# Transcription initiation factor TFIID subunit 2 (TAF2), Arabidopsis thaliana

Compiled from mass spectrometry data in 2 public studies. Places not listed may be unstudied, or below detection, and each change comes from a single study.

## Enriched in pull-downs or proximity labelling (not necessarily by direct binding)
• histone H2B-TurboID pull-down vs nuclear TurboID-YFP control, in biotin-labelled streptavidin pull-downs from transgenic Arabidopsis thaliana seedlings expressing nuclear TurboID-YFP: 3× (n=3)

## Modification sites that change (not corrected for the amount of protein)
• S1180 phosphorylation (Q8LPF0): phosphite vs phosphate-starved, in Arabidopsis thaliana suspension cell cultures: 4.9× lower (n=3)
• S1181 phosphorylation (Q8LPF0): phosphite vs phosphate-starved, in Arabidopsis thaliana suspension cell cultures: 4.4× lower (n=3)
• S1183 phosphorylation (Q8LPF0): phosphite vs phosphate-starved, in Arabidopsis thaliana suspension cell cultures: 4.3× lower (n=3)
• T1179 phosphorylation (Q8LPF0): phosphite vs phosphate-starved, in Arabidopsis thaliana suspension cell cultures: 5.3× lower (n=3)